Title: Cold static versus room-temperature agitated storage of human platelet concentrates: metabolites at day 14

Matched units from pooled buffy-coat platelet concentrates in plasma were stored for 14 days, either refrigerated at 4 °C without agitation or at 22 °C with agitation. Room-temperature platelets are normally discarded after 5–7 days. Whole concentrate, including plasma, was extracted and analysed by negative-ion LC-MS.

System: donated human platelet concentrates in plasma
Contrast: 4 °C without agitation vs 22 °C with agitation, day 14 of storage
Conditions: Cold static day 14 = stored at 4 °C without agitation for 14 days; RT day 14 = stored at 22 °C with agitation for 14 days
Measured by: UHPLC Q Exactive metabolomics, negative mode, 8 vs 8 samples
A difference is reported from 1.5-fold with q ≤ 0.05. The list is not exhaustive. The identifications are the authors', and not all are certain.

Of 68 compounds compared, 11 were higher and 10 lower in “Cold static day 14” than in “RT day 14”.

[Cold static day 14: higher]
Ribose 1-phosphate: 3.4-fold; 5,6-Dihydrothymine: 3.3-fold; Inosine: 2.9-fold; Butyric acid: 2.4-fold; N-Acetylneuraminic acid: 2.2-fold; UMP: 1.8-fold; 2-Methyleneglutaric acid: 1.8-fold; Glucose: 1.7-fold; Ribose: 1.6-fold; ATP: 1.6-fold; Glucono-1,5-lactone: 1.6-fold.

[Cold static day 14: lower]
Mannitol: 2.5-fold; FA 20:4: 2-fold; N-Succinyl-glutamate 5-semialdehyde: 1.8-fold; Caprylic acid: 1.7-fold; 2-Oxoglutaric acid: 1.7-fold; 10-Hydroxydecanoic acid: 1.7-fold; Docosahexaenoic acid: 1.6-fold; Linoleic acid: 1.6-fold; Capric acid: 1.6-fold; Lactic acid or 2-Phosphoglyceric acid or 3-Phosphoglyceric acid: 1.5-fold.

After two weeks, refrigerated units retain more ATP (1.6-fold) and glucose (1.7-fold), and the lactate signal is 1.5-fold lower, pointing to reduced glycolytic flux in the cold. The lactate signal may include phosphoglycerates. Several fatty acids (FA 20:4, docosahexaenoic, linoleic, caprylic and capric) are lower than in units kept at room temperature.